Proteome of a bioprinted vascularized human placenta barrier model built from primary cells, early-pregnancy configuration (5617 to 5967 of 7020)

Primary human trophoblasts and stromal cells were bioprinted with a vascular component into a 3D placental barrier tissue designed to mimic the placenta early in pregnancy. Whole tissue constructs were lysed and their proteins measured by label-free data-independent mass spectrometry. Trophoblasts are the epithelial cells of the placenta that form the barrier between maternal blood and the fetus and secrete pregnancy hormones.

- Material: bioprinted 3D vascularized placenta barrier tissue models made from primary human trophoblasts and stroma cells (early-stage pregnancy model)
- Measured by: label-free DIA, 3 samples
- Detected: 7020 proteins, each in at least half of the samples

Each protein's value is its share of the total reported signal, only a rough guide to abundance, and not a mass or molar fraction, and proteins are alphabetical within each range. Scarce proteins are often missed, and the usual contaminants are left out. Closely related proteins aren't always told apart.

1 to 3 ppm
Gene	Protein id	Protein
AAMDC	Q9H7C9	Mth938 domain-containing protein
ABLIM3	O94929	Actin-binding LIM protein 3
ABTB2	Q8N961	Ankyrin repeat and BTB/POZ domain-containing protein 2
ACTB	P60709	Actin, cytoplasmic 1
ACVR1	Q04771	Activin receptor type-1
ACYP1	P07311	Acylphosphatase-1
ADPRH	P54922	ADP-ribosylhydrolase ARH1
AGTPBP1	Q9UPW5	Cytosolic carboxypeptidase 1
AHR	P35869	Aryl hydrocarbon receptor
AKAP8	O43823	A-kinase anchor protein 8
ALOX15	P16050	Polyunsaturated fatty acid lipoxygenase ALOX15
ALS2CL	Q60I27	ALS2 C-terminal-like protein
ANAPC10	Q9UM13	Anaphase-promoting complex subunit 10
ANKRD46	Q86W74	Ankyrin repeat domain-containing protein 46
AOC1	P19801	Diamine oxidase [copper-containing]
AP3S2	P59780	AP-3 complex subunit sigma-2
AP5M1	Q9H0R1	AP-5 complex subunit mu-1
ARHGAP8	P85298	Rho GTPase-activating protein 8
ARHGEF17	Q96PE2	Rho guanine nucleotide exchange factor 17
ARID4B	Q4LE39	AT-rich interactive domain-containing protein 4B
ARVCF	O00192	Splicing regulator ARVCF
ATG13	O75143	Autophagy-related protein 13
ATG4A	Q8WYN0	Cysteine protease ATG4A
ATP1A4	Q13733	Sodium/potassium-transporting ATPase subunit alpha-4
B3GNT3	Q9Y2A9	N-acetyllactosaminide beta-1,3-N-acetylglucosaminyltransferase 3
BAZ1A	Q9NRL2	Bromodomain adjacent to zinc finger domain protein 1A
BAZ2A	Q9UIF9	Bromodomain adjacent to zinc finger domain protein 2A
BBX	Q8WY36	HMG box transcription factor BBX
BICD1	Q96G01	Protein bicaudal D homolog 1
BPTF	Q12830	Nucleosome-remodeling factor subunit BPTF
BRD2	P25440	Bromodomain-containing protein 2
BRD4	O60885	Bromodomain-containing protein 4
BRMS1L	Q5PSV4	Breast cancer metastasis-suppressor 1-like protein
BTBD2	Q9BX70	BTB/POZ domain-containing protein 2
C11orf54	Q9H0W9	Ester hydrolase C11orf54
C11orf98	E9PRG8	Uncharacterized protein C11orf98
C12orf57	Q99622	Protein C10
C1GALT1C1	Q96EU7	C1GALT1-specific chaperone 1
C4orf33	Q8N1A6	UPF0462 protein C4orf33
C5orf22	Q49AR2	UPF0489 protein C5orf22
C6orf89	Q6UWU4	Bombesin receptor-activated protein C6orf89
C8orf82	Q6P1X6	UPF0598 protein C8orf82
CA13	Q8N1Q1	Carbonic anhydrase 13
CACUL1	Q86Y37	CDK2-associated and cullin domain-containing protein 1
CADM1	Q9BY67	Cell adhesion molecule 1
CALCOCO1	Q9P1Z2	Calcium-binding and coiled-coil domain-containing protein 1
CAMK1	Q14012	Calcium/calmodulin-dependent protein kinase type 1
CAMSAP1	Q5T5Y3	Calmodulin-regulated spectrin-associated protein 1
CASTOR2	A6NHX0	Cytosolic arginine sensor for mTORC1 subunit 2
CCDC43	Q96MW1	Coiled-coil domain-containing protein 43
CCN4	O95388	CCN family member 4
CCNH	P51946	Cyclin-H
CCNYL1	Q8N7R7	Cyclin-Y-like protein 1
CD200	P41217	OX-2 membrane glycoprotein
CD58	P19256	Lymphocyte function-associated antigen 3
CDH2	P19022	Cadherin-2
CEP250	Q9BV73	Centrosome-associated protein CEP250
CEP76	Q8TAP6	Centrosomal protein of 76 kDa
CEP85	Q6P2H3	Centrosomal protein of 85 kDa
CEP97	Q8IW35	Centrosomal protein of 97 kDa
CERS5	Q8N5B7	Ceramide synthase 5
CFD	P00746	Complement factor D
CHRAC1	Q9NRG0	Chromatin accessibility complex protein 1
CHTOP	Q9Y3Y2	Chromatin target of PRMT1 protein
CLEC16A	Q2KHT3	Protein CLEC16A
CLN8	Q9UBY8	Protein CLN8
CNOT4	O95628	CCR4-NOT transcription complex subunit 4
COL21A1	Q96P44	Collagen alpha-1(XXI) chain
COMMD10	Q9Y6G5	COMM domain-containing protein 10
COQ6	Q9Y2Z9	Ubiquinone biosynthesis monooxygenase COQ6, mitochondrial
CRABP2	P29373	Cellular retinoic acid-binding protein 2
CSF1R	P07333	Macrophage colony-stimulating factor 1 receptor
CSNK1D	P48730	Casein kinase I isoform delta
CTSH	P09668	Pro-cathepsin H
CXCL6	P80162	C-X-C motif chemokine 6
DAPK1	P53355	Death-associated protein kinase 1
DCAF11	Q8TEB1	DDB1- and CUL4-associated factor 11
DCAF16	Q9NXF7	DDB1- and CUL4-associated factor 16
DDHD1	Q8NEL9	Phospholipase DDHD1
DDX31	Q9H8H2	ATP-dependent DNA helicase DDX31
DENND1A	Q8TEH3	DENN domain-containing protein 1A
DENND5A	Q6IQ26	DENN domain-containing protein 5A
DHDDS	Q86SQ9	Dehydrodolichyl diphosphate synthase complex subunit DHDDS
DHFR	P00374	Dihydrofolate reductase
DHX57	Q6P158	Putative ATP-dependent RNA helicase DHX57
DIS3L	Q8TF46	DIS3-like exonuclease 1
DLGAP5	Q15398	Disks large-associated protein 5
DMAC2L	Q99766	ATP synthase subunit s, mitochondrial
DNTTIP1	Q9H147	Deoxynucleotidyltransferase terminal-interacting protein 1
DOP1B	Q9Y3R5	Protein DOP1B
DPY19L3	Q6ZPD9	Protein C-mannosyl-transferase DPY19L3
DTNA	Q9Y4J8	Dystrobrevin alpha
DUT	P33316	Deoxyuridine 5'-triphosphate nucleotidohydrolase, mitochondrial
DYNC2H1	Q8NCM8	Cytoplasmic dynein 2 heavy chain 1
EHMT2	Q96KQ7	Histone-lysine N-methyltransferase EHMT2
EIF1	P41567	Eukaryotic translation initiation factor 1
ELAPOR2	A8MWY0	Endosome/lysosome-associated apoptosis and autophagy regulator family member 2
ENGASE	Q8NFI3	Cytosolic endo-beta-N-acetylglucosaminidase
ENTPD6	O75354	Ectonucleoside triphosphate diphosphohydrolase 6
ERCC1	P07992	DNA excision repair protein ERCC-1
ERCC4	Q92889	DNA repair endonuclease XPF
ESM1	Q9NQ30	Endothelial cell-specific molecule 1
FAM13A	O94988	Protein FAM13A
FAM76B	Q5HYJ3	Protein FAM76B
FBXL15	Q9H469	F-box/LRR-repeat protein 15
FBXO21	O94952	F-box only protein 21
FBXO30	Q8TB52	F-box only protein 30
FBXO38	Q6PIJ6	F-box only protein 38
FBXO42	Q6P3S6	F-box only protein 42
FERRY3	Q9NQ89	Ferry endosomal RAB5 effector complex subunit 3
FEZ2	Q9UHY8	Fasciculation and elongation protein zeta-2
FGGY	Q96C11	FGGY carbohydrate kinase domain-containing protein
FHL3	Q13643	Four and a half LIM domains protein 3
FIP1L1	Q6UN15	Pre-mRNA 3'-end-processing factor FIP1
FITM2	Q8N6M3	Acyl-coenzyme A diphosphatase FITM2
FLVCR2	Q9UPI3	Choline/ethanolamine transporter FLVCR2
FRMD6	Q96NE9	FERM domain-containing protein 6
FZD6	O60353	Frizzled-6
GAB2	Q9UQC2	GRB2-associated-binding protein 2
GATAD2B	Q8WXI9	Transcriptional repressor p66-beta
GDPD1	Q8N9F7	Lysophospholipase D GDPD1
GIGYF1	O75420	GRB10-interacting GYF protein 1
GNG2	P59768	Guanine nucleotide-binding protein G(I)/G(S)/G(O) subunit gamma-2
GORASP1	Q9BQQ3	Golgi reassembly-stacking protein 1
GPN3	Q9UHW5	GPN-loop GTPase 3
GPSM1	Q86YR5	G-protein-signaling modulator 1
GTF2E2	P29084	Transcription initiation factor IIE subunit beta
HAUS4	Q9H6D7	HAUS augmin-like complex subunit 4
HAUS5	O94927	HAUS augmin-like complex subunit 5
HAX1	O00165	HCLS1-associated protein X-1
HERPUD1	Q15011	Homocysteine-responsive endoplasmic reticulum-resident ubiquitin-like domain member 1 protein
HMCES	Q96FZ2	Abasic site processing protein HMCES
HSD11B2	P80365	11-beta-hydroxysteroid dehydrogenase type 2
HSPA12A	O43301	Heat shock 70 kDa protein 12A
HSPB8	Q9UJY1	Heat shock protein beta-8
IFITM2	Q01629	Interferon-induced transmembrane protein 2
IFT172	Q9UG01	Intraflagellar transport protein 172 homolog
IKBKG	Q9Y6K9	NF-kappa-B essential modulator
IMP3	Q9NV31	U3 small nucleolar ribonucleoprotein protein IMP3
INHA	P05111	Inhibin alpha chain
IQSEC1	Q6DN90	IQ motif and SEC7 domain-containing protein 1
ISCA2	Q86U28	Iron-sulfur cluster assembly 2 homolog, mitochondrial
JAG1	P78504	Protein jagged-1
JAG2	Q9Y219	Protein jagged-2
JMJD1C	Q15652	Probable JmjC domain-containing histone demethylation protein 2C
KAT8	Q9H7Z6	Histone acetyltransferase KAT8
KATNA1	O75449	Katanin p60 ATPase-containing subunit A1
KATNAL1	Q9BW62	Katanin p60 ATPase-containing subunit A-like 1
KCT2	Q8NC54	Keratinocyte-associated transmembrane protein 2
KIF4A	O95239	Chromosome-associated kinesin KIF4A
KIF5C	O60282	Kinesin heavy chain isoform 5C
KLHL22	Q53GT1	Kelch-like protein 22
KRTCAP2	Q8N6L1	Dolichyl-diphosphooligosaccharide--protein glycosyltransferase subunit KCP2
L1RE1	Q9UN81	LINE-1 retrotransposable element ORF1 protein
LPXN	O60711	Leupaxin
LRP10	Q7Z4F1	Low-density lipoprotein receptor-related protein 10
LRRC14	Q15048	Leucine-rich repeat-containing protein 14
LRRC41	Q15345	Leucine-rich repeat-containing protein 41
LRRC8E	Q6NSJ5	Volume-regulated anion channel subunit LRRC8E
LSM4	Q9Y4Z0	U6 snRNA-associated Sm-like protein LSm4
MACO1	Q8N5G2	Macoilin
MAN1C1	Q9NR34	Mannosyl-oligosaccharide 1,2-alpha-mannosidase IC
MAOB	P27338	Amine oxidase [flavin-containing] B
MAP4K3	Q8IVH8	Mitogen-activated protein kinase kinase kinase kinase 3
MAPK12	P53778	Mitogen-activated protein kinase 12
MCAT	Q8IVS2	Malonyl-CoA-acyl carrier protein transacylase, mitochondrial
MCRIP1	C9JLW8	Mapk-regulated corepressor-interacting protein 1
METTL15	A6NJ78	12S rRNA N(4)-cytidine methyltransferase METTL15
MFSD12	Q6NUT3	Major facilitator superfamily domain-containing protein 12
MFSD8	Q8NHS3	Major facilitator superfamily domain-containing protein 8
MIDEAS	Q6PJG2	Mitotic deacetylase-associated SANT domain protein
MIEF1	Q9NQG6	Mitochondrial dynamics protein MIEF1
MINDY1	Q8N5J2	Ubiquitin carboxyl-terminal hydrolase MINDY-1
MLF2	Q15773	Myeloid leukemia factor 2
MORF4L1	Q9UBU8	Mortality factor 4-like protein 1
MRPL17	Q9NRX2	Large ribosomal subunit protein bL17m
MRPL27	Q9P0M9	Large ribosomal subunit protein bL27m
MRPL28	Q13084	Large ribosomal subunit protein bL28m
MTERF4	Q7Z6M4	Transcription termination factor 4, mitochondrial
MTMR10	Q9NXD2	Myotubularin-related protein 10
MTRES1	Q9P0P8	Mitochondrial transcription rescue factor 1
MYO9A	B2RTY4	Unconventional myosin-IXa
MYORG	Q6NSJ0	Myogenesis-regulating glycosidase
NANP	Q8TBE9	N-acylneuraminate-9-phosphatase
NARF	Q9UHQ1	Nuclear prelamin A recognition factor
NDUFA2	O43678	NADH dehydrogenase [ubiquinone] 1 alpha subcomplex subunit 2
NDUFA7	O95182	NADH dehydrogenase [ubiquinone] 1 alpha subcomplex subunit 7
NDUFS6	O75380	NADH dehydrogenase [ubiquinone] iron-sulfur protein 6, mitochondrial
NEBL	O76041	Nebulette
NEFL	P07196	Neurofilament light polypeptide
NEO1	Q92859	Neogenin
NFIB	O00712	Nuclear factor 1 B-type
NFYC	Q13952	Nuclear transcription factor Y subunit gamma
NKAP	Q8N5F7	NF-kappa-B-activating protein
NLRX1	Q86UT6	NLR family member X1
NPM3	O75607	Nucleoplasmin-3
NPRL3	Q12980	GATOR1 complex protein NPRL3
NSD3	Q9BZ95	Histone-lysine N-methyltransferase NSD3
NSMAF	Q92636	Protein FAN
NSRP1	Q9H0G5	Nuclear speckle splicing regulatory protein 1
NUBPL	Q8TB37	Iron-sulfur cluster transfer protein NUBPL
OCC1	Q8TAD7	Overexpressed in colon carcinoma 1 protein
OPLAH	O14841	5-oxoprolinase
ORAI1	Q96D31	Calcium release-activated calcium channel protein 1
ORMDL3	Q8N138	ORM1-like protein 3
P4HA3	Q7Z4N8	Prolyl 4-hydroxylase subunit alpha-3
PARD6B	Q9BYG5	Partitioning defective 6 homolog beta
PARL	Q9H300	Presenilin-associated rhomboid-like protein, mitochondrial
PAXIP1	Q6ZW49	PAX-interacting protein 1
PCBD1	P61457	Pterin-4-alpha-carbinolamine dehydratase
PCDH12	Q9NPG4	Protocadherin-12
PCSK6	P29122	Proprotein convertase subtilisin/kexin type 6
PDCD1LG2	Q9BQ51	Programmed cell death 1 ligand 2
PDGFRA	P16234	Platelet-derived growth factor receptor alpha
PECR	Q9BY49	Peroxisomal trans-2-enoyl-CoA reductase
PGLYRP2	Q96PD5	N-acetylmuramoyl-L-alanine amidase
PICK1	Q9NRD5	PRKCA-binding protein
PIGN	O95427	GPI ethanolamine phosphate transferase 1
PIK3AP1	Q6ZUJ8	Phosphoinositide 3-kinase adapter protein 1
PIK3C2B	O00750	Phosphatidylinositol 4-phosphate 3-kinase C2 domain-containing subunit beta
PIP4P1	Q86T03	Type 1 phosphatidylinositol 4,5-bisphosphate 4-phosphatase
PLCG2	P16885	1-phosphatidylinositol 4,5-bisphosphate phosphodiesterase gamma-2
PLEKHG2	Q9H7P9	Pleckstrin homology domain-containing family G member 2
PNKD	Q8N490	Probable thioesterase PNKD
POGZ	Q7Z3K3	Pogo transposable element with ZNF domain
POLG2	Q9UHN1	DNA polymerase subunit gamma-2
POMGNT1	Q8WZA1	Protein O-linked-mannose beta-1,2-N-acetylglucosaminyltransferase 1
PPIL2	Q13356	RING-type E3 ubiquitin-protein ligase PPIL2
PPP1R9B	Q96SB3	Neurabin-2
PRAG1	Q86YV5	Inactive tyrosine-protein kinase PRAG1
PRC1	O43663	Protein regulator of cytokinesis 1
PRIM1	P49642	DNA primase small subunit
PRMT7	Q9NVM4	Protein arginine N-methyltransferase 7
PSMG4	Q5JS54	Proteasome assembly chaperone 4
PTAR1	Q7Z6K3	Protein prenyltransferase alpha subunit repeat-containing protein 1
PTPMT1	Q8WUK0	Phosphatidylglycerophosphatase and protein-tyrosine phosphatase 1
PTPRJ	Q12913	Receptor-type tyrosine-protein phosphatase eta
PXK	Q7Z7A4	PX domain-containing protein kinase-like protein
RAB11FIP4	Q86YS3	Rab11 family-interacting protein 4
RAD51	Q06609	DNA repair protein RAD51 homolog 1
RAD9A	Q99638	Cell cycle checkpoint control protein RAD9A
RBL1	P28749	Retinoblastoma-like protein 1
RBSN	Q9H1K0	Rabenosyn-5
RCE1	Q9Y256	CAAX prenyl protease 2
RGP1	Q92546	RAB6A-GEF complex partner protein 2
RGS10	O43665	Regulator of G-protein signaling 10
RHBDF1	Q96CC6	Inactive rhomboid protein 1
RHOD	O00212	Rho-related GTP-binding protein RhoD
RIN1	Q13671	Ras and Rab interactor 1
RIPOR2	Q9Y4F9	Rho family-interacting cell polarization regulator 2
RNASE4	P34096	Ribonuclease 4
RNF149	Q8NC42	E3 ubiquitin-protein ligase RNF149
RPP14	O95059	Ribonuclease P protein subunit p14
RPUSD2	Q8IZ73	Pseudouridylate synthase RPUSD2
RTKN	Q9BST9	Rhotekin
RTN1	Q16799	Reticulon-1
RXRB	P28702	Retinoic acid receptor RXR-beta
SBF2	Q86WG5	Myotubularin-related protein 13
SCAP	Q12770	Sterol regulatory element-binding protein cleavage-activating protein
SCARA3	Q6AZY7	Scavenger receptor class A member 3
SDC2	P34741	Syndecan-2
SELENOK	Q9Y6D0	Selenoprotein K
SENP3	Q9H4L4	Sentrin-specific protease 3
SESN2	P58004	Sestrin-2
SETMAR	Q53H47	Histone-lysine N-methyltransferase SETMAR
SFSWAP	Q12872	Splicing factor, suppressor of white-apricot homolog
SFXN4	Q6P4A7	Sideroflexin-4
SGTB	Q96EQ0	Small glutamine-rich tetratricopeptide repeat-containing protein beta
SHANK2	Q9UPX8	SH3 and multiple ankyrin repeat domains protein 2
SIN3B	O75182	Paired amphipathic helix protein Sin3b
SLC20A1	Q8WUM9	Sodium-dependent phosphate transporter 1
SLC25A15	Q9Y619	Mitochondrial ornithine transporter 1
SLC26A2	P50443	Sulfate transporter
SLC2A13	Q96QE2	Proton myo-inositol cotransporter
SLC35A3	Q9Y2D2	UDP-N-acetylglucosamine transporter
SLC35B1	P78383	Solute carrier family 35 member B1
SLC46A3	Q7Z3Q1	Lysosomal proton-coupled steroid conjugate and bile acid symporter SLC46A3
SLC9A7	Q96T83	Sodium/hydrogen exchanger 7
SMAD1	Q15797	Mothers against decapentaplegic homolog 1
SMAD5	Q99717	Mothers against decapentaplegic homolog 5
SMG6	Q86US8	Telomerase-binding protein EST1A
SMG7	Q92540	Nonsense-mediated mRNA decay factor SMG7
SMTN	P53814	Smoothelin
SNIP1	Q8TAD8	Smad nuclear-interacting protein 1
SNUPN	O95149	Snurportin-1
SNX13	Q9Y5W8	Sorting nexin-13
SNX21	Q969T3	Sorting nexin-21
SORBS1	Q9BX66	Sorbin and SH3 domain-containing protein 1
SPECC1	Q5M775	Cytospin-B
SPIN1	Q9Y657	Spindlin-1
SRGAP1	Q7Z6B7	SLIT-ROBO Rho GTPase-activating protein 1
ST6GALNAC1	Q9NSC7	Alpha-N-acetylgalactosaminide alpha-2,6-sialyltransferase 1
STRA6	Q9BX79	Receptor for retinol uptake STRA6
STRIP2	Q9ULQ0	Striatin-interacting protein 2
SULT1B1	O43704	Sulfotransferase 1B1
SUN1	O94901	SUN domain-containing protein 1
SUPT4H1	P63272	Transcription elongation factor SPT4
SVIP	Q8NHG7	Small VCP/p97-interacting protein
SYNPO	Q8N3V7	Synaptopodin
TDRD3	Q9H7E2	Tudor domain-containing protein 3
TEK	Q02763	Angiopoietin-1 receptor
TERF2	Q15554	Telomeric repeat-binding factor 2
TFAP2D	Q7Z6R9	Transcription factor AP-2-delta
TFB1M	Q8WVM0	Dimethyladenosine transferase 1, mitochondrial
TGS1	Q96RS0	Trimethylguanosine synthase
THEM4	Q5T1C6	Acyl-coenzyme A thioesterase THEM4
TIMELESS	Q9UNS1	Protein timeless homolog
TLCD3A	Q8TBR7	TLC domain-containing protein 3A
TM6SF1	Q9BZW5	Transmembrane 6 superfamily member 1
TMEM104	Q8NE00	Transmembrane protein 104
TMEM132A	Q24JP5	Transmembrane protein 132A
TMEM161A	Q9NX61	Transmembrane protein 161A
TMEM231	Q9H6L2	Transmembrane protein 231
TMEM59	Q9BXS4	Transmembrane protein 59
TMEM68	Q96MH6	DGAT1/2-independent enzyme synthesizing storage lipids
TNFAIP1	Q13829	BTB/POZ domain-containing adapter for CUL3-mediated RhoA degradation protein 2
TNFRSF10D	Q9UBN6	Tumor necrosis factor receptor superfamily member 10D
TNFRSF11B	O00300	Tumor necrosis factor receptor superfamily member 11B
TNS4	Q8IZW8	Tensin-4
TOMM40L	Q969M1	Mitochondrial import receptor subunit TOM40B
TRMT10A	Q8TBZ6	tRNA methyltransferase 10 homolog A
TRUB1	Q8WWH5	Pseudouridylate synthase TRUB1
TSEN54	Q7Z6J9	tRNA-splicing endonuclease subunit Sen54
TSPAN4	O14817	Tetraspanin-4
TTC21B	Q7Z4L5	Tetratricopeptide repeat protein 21B
TTC4	O95801	Tetratricopeptide repeat protein 4
TTC9C	Q8N5M4	Tetratricopeptide repeat protein 9C
TTK	P33981	Dual specificity protein kinase TTK
TTPAL	Q9BTX7	Alpha-tocopherol transfer protein-like
TUT4	Q5TAX3	Terminal uridylyltransferase 4
TXNDC11	Q6PKC3	Thioredoxin domain-containing protein 11
UBAC1	Q9BSL1	Ubiquitin-associated domain-containing protein 1
UBAP2	Q5T6F2	Ubiquitin-associated protein 2
UBE3B	Q7Z3V4	Ubiquitin-protein ligase E3B
UNC13B	O14795	Protein unc-13 homolog B
USP22	Q9UPT9	Ubiquitin carboxyl-terminal hydrolase 22
USP9Y	O00507	Ubiquitin carboxyl-terminal hydrolase 9Y
VMA21	Q3ZAQ7	Vacuolar ATPase assembly integral membrane protein VMA21
VPS37A	Q8NEZ2	Vacuolar protein sorting-associated protein 37A
VRK2	Q86Y07	Serine/threonine-protein kinase VRK2
WARS2	Q9UGM6	Tryptophan--tRNA ligase, mitochondrial
WASH2P	Q6VEQ5	WAS protein family homolog 2
WASHC2A	Q641Q2	WASH complex subunit 2A
WASHC3	Q9Y3C0	WASH complex subunit 3
WDR20	Q8TBZ3	WD repeat-containing protein 20
WDR73	Q6P4I2	Integrator complex assembly factor WDR73
WDR74	Q6RFH5	WD repeat-containing protein 74
ZBTB7A	O95365	Zinc finger and BTB domain-containing protein 7A
ZDHHC18	Q9NUE0	Palmitoyltransferase ZDHHC18
ZFTRAF1	P0DTL6	Zinc finger TRAF-type-containing protein 1
ZNF148	Q9UQR1	Zinc finger protein 148